Homo sapiens MRPL3 Large ribosomal subunit protein uL3m (entries 1 to 240 of 720)

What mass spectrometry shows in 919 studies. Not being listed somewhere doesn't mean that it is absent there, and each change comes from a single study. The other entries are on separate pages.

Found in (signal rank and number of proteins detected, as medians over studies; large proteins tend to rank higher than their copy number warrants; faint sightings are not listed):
OV231 cells: #700 of 7200 (1 study)
NCI-H660 cells: #930 of 9500 (1 study)
pancreatic tumor epithelium: #560 of 3200 (1 study)
left ventricle myocardium: #540 of 2800 (1 study)
proximal tubular epithelial cells: #900 of 6400 (1 study)
prostate tumor orthograft (Homo sapiens with Mus musculus): #630 of 3000 (1 study)
PEO1 cells: #980 of 6300 (1 study)
fibroblasts (Homo sapiens with Human betaherpesvirus 5): #1100 of 6900 (1 study)
LS180 cells: #1400 of 11000 (1 study)
osteosarcoma cells: #1200 of 7100 (1 study)
giant cell tumor of bone cells: #1200 of 7000 (1 study)
MAST109 cells: #1300 of 8700 (1 study)
293T cells: #1200 of 7600 (1 study)
OV81.2 cells: #1200 of 7200 (1 study)
H441 cells: #1300 of 7600 (3 studies, 1100 to 2600)
KCNR cells: #1400 of 8700 (1 study)
prostate cancer cells: #1200 of 7100 (3 studies, 880 to 1800)
Mast97 cells: #1400 of 8700 (1 study)
293T cells (Homo sapiens with Severe acute respiratory syndrome coronavirus 2): #1300 of 7600 (1 study)
bone marrow mesenchymal stem cells: #1200 of 7100 (1 study)
D283 Med cells: #1500 of 9600 (1 study)
valve interstitial cells: #1300 of 7600 (1 study)
Calu-3 cells: #1300 of 7400 (2 studies, 970 to 1700)
OVCAR-3 cells: #1300 of 7300 (3 studies, 810 to 1400)
B-ALL cells: #680 of 1800 (1 study)
SW480 and SW620 cells: #960 of 3700 (1 study)
Expi293F cells: #960 of 3400 (1 study)
induced hepatocytes: #1300 of 5900 (1 study)
C3A cells: #980 of 3400 (1 study)
intestine: #850 of 2600 (1 study)
NCI-H23 cells: #1200 of 5400 (2 studies, 850 to 1600)
occipital artery: #1100 of 4200 (1 study)
SW1463 cells: #1600 of 8600 (1 study)
blastocyst: #1300 of 5800 (1 study)
epithelial cells: #920 of 2900 (1 study)
RD cells: #1500 of 7700 (2 studies, 1200 to 1900)
KM12 cells: #1300 of 5500 (2 studies, 1200 to 1300)
Huh7 cells (Homo sapiens with Severe acute respiratory syndrome coronavirus 2): #1400 of 5900 (2 studies, 1100 to 1700)
HaCaT cells: #1400 of 5800 (5 studies, 1300 to 3200)
HaCaT cells (Homo sapiens with Human alphaherpesvirus 1): #1400 of 5800 (1 study)
HT-29 cells: #1600 of 7100 (6 studies, 350 to 2600)
differentiated neural progenitor cells: #1400 of 5900 (1 study)
osteoblasts: #1600 of 7100 (1 study)
SEM cells: #1700 of 8100 (1 study)
BE(2)-C cells: #1400 of 5400 (2 studies, 950 to 1800)
HSC-6 cells: #1100 of 3200 (1 study)
1321N1 cells: #2000 of 11000 (1 study)
LNCaP cells: #1400 of 5000 (8 studies, middle half 1100 to 2100)
MCF7 and T47D cells: #1700 of 7400 (1 study)
pericytes: #1600 of 6500 (1 study)
SW620 cells: #1600 of 6500 (5 studies, 1400 to 1800)
RH36 cells: #1300 of 4300 (1 study)
glioma stem cells: #1600 of 7000 (3 studies, 1200 to 2500)
imBMEP-A cells: #1200 of 3500 (1 study)
SNU-C5 cells (Homo sapiens with Escherichia coli): #1900 of 9100 (1 study)
fibroblasts: #1600 of 6800 (5 studies, 1300 to 4900)
SK-N-BE(2)-C cells: #1400 of 4700 (1 study)
cultured cancer cells: #1800 of 8300 (1 study)
temporal artery: #1300 of 4200 (1 study)
A549 cells (Homo sapiens with Influenza A virus): #1700 of 7100 (4 studies, 1300 to 2100)
SK-HEP-1 cells: #1200 of 3600 (1 study)
MIA PaCa-2 cells: #1600 of 6100 (8 studies, middle half 1500 to 1800)
KYSE-270 cells: #1800 of 8300 (1 study)
SK-MEL-28 cells: #1700 of 7000 (2 studies, 1200 to 2300)
RPMI-8226 cells: #1600 of 6200 (2 studies, 1100 to 2100)
JHOC-5 cells: #1700 of 6900 (2 studies, 1600 to 1800)
SNU-423 cells: #1700 of 6600 (1 study)
N/TERT-1 keratinocytes: #1700 of 6900 (1 study)
SK-N-SH cells: #1200 of 3300 (1 study)
NB1 cells: #1900 of 8300 (2 studies, 1800 to 2000)
Huh7 cells (Homo sapiens with MERS coronavirus): #1700 of 6900 (1 study)
OECM-1 cells: #1700 of 6700 (1 study)
SH-SY5Y cells: #1800 of 7500 (13 studies, middle half 1300 to 2300)
lymphoma cell lines: #2000 of 9100 (1 study)
KMS-34 cells: #1400 of 4700 (1 study)
T47D cells: #1600 of 5600 (5 studies, 1200 to 2000)
SK-N-BE(2) cells (Homo sapiens with Human alphaherpesvirus 3): #1600 of 5600 (1 study)
BxPC-3 cells: #1200 of 3400 (2 studies)
SNU-C5 cells: #1900 of 8000 (1 study)
SCaBER cells: #1600 of 5400 (1 study)
embryonic stem cells: #1800 of 7100 (6 studies, 1500 to 2700)
limbal epithelial stem cells: #1400 of 4100 (1 study)
kidney tubular epithelial cells: #2100 of 9200 (1 study)
Caco-2 cells: #1800 of 6800 (3 studies, 1800 to 4300)
22Rv1 cells: #1600 of 5200 (7 studies, 1400 to 3100)
LM3 cells: #1600 of 5300 (1 study)
MCF10A cells: #1800 of 6800 (6 studies, 680 to 2100)
N/TERT keratinocytes: #1500 of 4700 (1 study)
gastric cancer cell lines: #1900 of 7500 (1 study)
SK-N-SH cells (Homo sapiens with West Nile virus): #1300 of 3200 (1 study)
Ewing sarcoma cells: #1900 of 7300 (1 study)
RKO cells: #1700 of 5900 (7 studies, 1300 to 2800)
pancreatic cancer cell lines: #1300 of 3500 (1 study)
Calu-3 cells (Homo sapiens with Severe acute respiratory syndrome coronavirus 2): #1900 of 7400 (4 studies, 1400 to 2300)
luminal progenitor cells: #1700 of 5800 (1 study)
HLE-B3 cells: #1500 of 4600 (1 study)
low-grade serous ovarian carcinoma cell lines: #1700 of 5500 (1 study)
A549 cells (Homo sapiens with Human adenovirus C serotype 5): #1700 of 5600 (1 study)
KM12C cells: #1900 of 6800 (1 study)
IMR-90 cells: #2000 of 7500 (1 study)
SU.86.86 cells: #2000 of 7900 (1 study)
BT-474 cells: #1800 of 6100 (3 studies, 1500 to 3200)
BLM cells: #2000 of 7700 (1 study)
TT cells: #2100 of 8100 (1 study)
SK-N-BE(2) cells: #1900 of 6600 (2 studies, 1400 to 2300)
induced pluripotent stem cells: #2000 of 7500 (14 studies, middle half 1500 to 2400)
iPSC-derived cardiomyocytes: #1800 of 6100 (6 studies, 1400 to 2400)
embryoid bodies: #2000 of 7200 (1 study)
1BR3-hTERT cells: #2000 of 7400 (1 study)
HepG2 cells: #1800 of 6000 (20 studies, middle half 1500 to 2000)
NCH82 cells: #1200 of 2600 (1 study)
HEK293A cells: #1600 of 4400 (1 study)
MD55A3 cells: #2100 of 7700 (1 study)
H1299 cells: #2000 of 7500 (2 studies, 1900 to 2200)
SK-N-SH cells (Homo sapiens with Japanese encephalitis virus): #1300 of 3200 (1 study)
cancer cell lines: #2000 of 6900 (2 studies, 540 to 3400)
THP-1 cells (Homo sapiens with Semliki Forest virus): #1700 of 4900 (1 study)
H4 cells: #1700 of 5100 (1 study)
glioblastoma stem cells: #1200 of 2500 (1 study)
KM12L4a cells: #1800 of 5600 (1 study)
pericytes (Homo sapiens with Human immunodeficiency virus 1 with Severe acute respiratory syndrome coronavirus 2): #1900 of 6500 (1 study)
SK-MEL-239 cells: #1600 of 4700 (1 study)
iPSC-derived endothelial cells: #2000 of 6700 (1 study)
pericytes (Homo sapiens with Severe acute respiratory syndrome coronavirus 2): #1900 of 6500 (1 study)
hematopoietic stem cells: #1400 of 3500 (1 study)
HCT116 cells: #1800 of 5700 (28 studies, middle half 1500 to 2200)
DAOY cells: #1900 of 5900 (2 studies, 1400 to 2300)
A431 cells: #2100 of 7900 (3 studies, 1800 to 2800)
BT12 cells: #1200 of 2400 (1 study)
CuFi-5 cells: #1500 of 3700 (1 study)
pancreatic cancer cells: #1900 of 6300 (3 studies, 410 to 3000)
T24 cells: #1900 of 6400 (2 studies, 1300 to 2500)
MDA-MB-468 cells: #2000 of 6700 (3 studies, 1900 to 2300)
SCC-25 cells: #1400 of 3300 (1 study)
iPSC-derived microglia: #2000 of 6500 (3 studies, 1900 to 2200)
SW1710 cells: #1200 of 2500 (1 study)
astrocytes: #1700 of 4800 (2 studies, 1300 to 2100)
Hep3B2.1-7 cells: #2000 of 6600 (1 study)
iPSC-derived neurons: #2000 of 6800 (6 studies, 1400 to 3000)
OMM2.5 cells: #1400 of 3400 (1 study)
BT-549 cells: #2100 of 7000 (3 studies, 1700 to 2100)
MM.1S cells: #1900 of 5600 (8 studies, middle half 1500 to 2600)
organotypic epidermis: #2000 of 6700 (1 study)
Ishikawa cells: #1800 of 5400 (2 studies, 1200 to 2400)
HFFF2 cells: #2100 of 6700 (1 study)
adrenal gland: #2000 of 6300 (1 study)
MO3.13 cells: #1400 of 3200 (1 study)
Caco-2 cells (Homo sapiens with Severe acute respiratory syndrome coronavirus 2): #1800 of 5100 (4 studies, 1700 to 3200)
ChiPS4 cells: #1600 of 3900 (1 study)
SK-MEL-147 cells: #2300 of 8000 (1 study)
HL-60 cells: #1900 of 5500 (4 studies, 1300 to 2000)
A549 cells (Homo sapiens with Influenza B virus): #1900 of 5300 (1 study)
A549 cells: #2000 of 6300 (23 studies, middle half 1800 to 2400)
OCI cells: #1400 of 2900 (1 study)
NUGC-4 cells: #1200 of 2300 (1 study)
H226 cells: #1400 of 3100 (1 study)
ES-2 cells: #1800 of 4800 (1 study)
RPE1 cells: #1700 of 4600 (3 studies, 1700 to 2800)
LS1034 cells: #2300 of 7900 (1 study)
HEK293T cells (Homo sapiens with Severe acute respiratory syndrome coronavirus 2): #1900 of 5200 (1 study)
pluripotent stem cells: #1900 of 5600 (1 study)
OVSAHO cells: #1800 of 5000 (1 study)
Huh7 cells: #2200 of 7300 (10 studies, middle half 1200 to 2700)
NCI-H2030 cells: #1900 of 5600 (2 studies, 1600 to 2300)
HEK293T cells: #2000 of 5700 (35 studies, middle half 1500 to 2500)
NCI-H1975 cells: #1900 of 5500 (2 studies, 1800 to 2100)
keratinocytes: #1700 of 4200 (4 studies, 900 to 3300)
iPSC-derived cardiac cells: #2200 of 6800 (1 study)
right atrium: #1900 of 5200 (2 studies, 1800 to 1900)
MV4-11 cells: #2100 of 6300 (6 studies, 1700 to 2800)
breast: #2000 of 5900 (1 study)
A375 cells: #2000 of 5900 (12 studies, middle half 1900 to 2900)
rectal cancer: #1700 of 4000 (1 study)
left atrium: #1900 of 5300 (1 study)
SW48 cells: #1500 of 3400 (1 study)
LUHMES cells: #1800 of 4700 (2 studies, 1700 to 1900)
bladder cancer cell lines: #1900 of 4900 (1 study)
U-87 MG cells: #2400 of 7900 (2 studies, 1900 to 2800)
BT-20 cells: #2100 of 6000 (2 studies, 1900 to 2300)
WM239A cells: #2300 of 7200 (1 study)
mesenchymal stem cells: #2100 of 6300 (3 studies, 1900 to 4000)
MEG-01 cells: #2300 of 7300 (2 studies, 2200 to 2300)
AsPC-1 cells: #2000 of 5300 (2 studies, 1700 to 2200)
HFFF2 cells (Homo sapiens with Human betaherpesvirus 5): #2200 of 6800 (1 study)
HEK293 cells: #2100 of 6200 (42 studies, middle half 1700 to 2600)
UM-UC-3 cells: #1700 of 4100 (2 studies, 1400 to 2000)
astrocytes (Homo sapiens with Human immunodeficiency virus 1 with Severe acute respiratory syndrome coronavirus 2): #2000 of 5600 (1 study)
MCF-7 cells: #2200 of 6400 (21 studies, middle half 1900 to 2400)
VCaP cells: #2100 of 6300 (2 studies, 1600 to 2700)
HCC1937 cells: #1700 of 4100 (1 study)
PNT1A cells: #2000 of 5300 (1 study)
AML blasts: #2100 of 5800 (2 studies, 1600 to 2500)
Huh7 cells (Homo sapiens with SARS coronavirus): #2200 of 6500 (1 study)
glioblastoma cells: #2000 of 5400 (4 studies, 1600 to 5200)
HMy2.C1R cells: #2400 of 7700 (1 study)
acute myeloid leukemia cells: #1800 of 4300 (1 study)
HFF-1 cells: #2000 of 5400 (3 studies, 1800 to 2000)
OCI-Ly1 cells: #2500 of 7900 (1 study)
lung adenocarcinoma cells: #2300 of 7100 (2 studies, 1100 to 3500)
NBL-S cells: #1700 of 3900 (1 study)
SK-N-SH cells (Homo sapiens with Severe acute respiratory syndrome coronavirus 2): #1900 of 4600 (1 study)
A549-hACE2 cells: #2300 of 6700 (1 study)
LS174T cells: #1900 of 4700 (2 studies, 1400 to 2500)
OMM2.3 cells: #1600 of 3300 (1 study)
T-ALL cells: #2400 of 7500 (1 study)
143B cells: #1900 of 4500 (1 study)
MDA-MB-231 cells: #2000 of 5000 (26 studies, middle half 1600 to 2500)
myospheres: #1400 of 2500 (1 study)
SW480 cells: #2300 of 6700 (8 studies, middle half 1600 to 2800)
SU-DIPGXIII cells: #1400 of 2600 (1 study)
CD4+ T cells: #2500 of 7700 (2 studies, 1400 to 3600)
myocardium: #2200 of 6000 (1 study)
bile duct: #1900 of 4600 (1 study)
H9 embryonic stem cells: #1900 of 4600 (1 study)
internal thoracic artery endothelial cells: #1500 of 3000 (1 study)
GSC456 glioblastoma stem cells: #2400 of 7000 (1 study)
A549-hACE2 cells (Homo sapiens with Severe acute respiratory syndrome coronavirus 2): #2300 of 6700 (1 study)
cardiac microtissues: #1500 of 2800 (1 study)
THP-1 cells: #2200 of 5900 (12 studies, middle half 1700 to 3000)
CHLA-266 cells: #1500 of 2700 (1 study)
C-28/I2 cells: #1800 of 3800 (1 study)
A673 cells: #2200 of 5900 (2 studies, 1900 to 2500)
A549-ACE2 cells (Homo sapiens with Severe acute respiratory syndrome-related coronavirus): #2200 of 5700 (1 study)
HAP1 cells: #2400 of 7100 (10 studies, middle half 2100 to 2900)
B cells: #2000 of 4900 (2 studies, 970 to 3000)
T-REx-293 cells: #2400 of 7100 (2 studies, 2300 to 2500)
bone marrow plasma cells: #2000 of 4900 (2 studies, 1500 to 2500)
GP2d cells: #2200 of 6200 (1 study)
RC-K8 cells: #2500 of 7800 (1 study)
NLF cells: #1700 of 3600 (1 study)
tumor pericytes: #2200 of 5600 (1 study)
iPSC-derived astrocytes (Homo sapiens with JC polyomavirus): #2500 of 7600 (1 study)
H460 cells: #2000 of 4800 (2 studies, 1700 to 2300)
NIH:OVCAR-3 cells: #2000 of 4900 (1 study)
HPAF-II cells: #2000 of 4900 (1 study)
HEK293 Flp-In cells: #2700 of 8400 (1 study)
SaOS-2 cells: #2400 of 7000 (1 study)
iPSC-derived cardiomyocyte differentiation culture: #1900 of 4400 (1 study)
IMR-32 cells: #1600 of 3200 (1 study)
HSMM-C3 cells: #1900 of 4100 (1 study)